## Schizosaccharomyces pombe are2 – Probable sterol O-acyltransferase 2 [Q9UU82]

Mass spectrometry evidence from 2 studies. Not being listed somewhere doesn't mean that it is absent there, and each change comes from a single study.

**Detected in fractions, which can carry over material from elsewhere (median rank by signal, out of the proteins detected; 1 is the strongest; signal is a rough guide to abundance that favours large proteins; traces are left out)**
- cultured cells, culture medium [#450 of 2800 (1 study)]

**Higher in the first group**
- Schizosaccharomyces pombe whole-cell lysates; phosphate-free medium for 8 h vs before starvation: 1.6×
- Schizosaccharomyces pombe whole-cell lysates; phosphate-free medium for 12 h vs before starvation: 1.5×
- Schizosaccharomyces pombe whole-cell lysates; phosphate-free medium for 24 h vs before starvation: 1.6×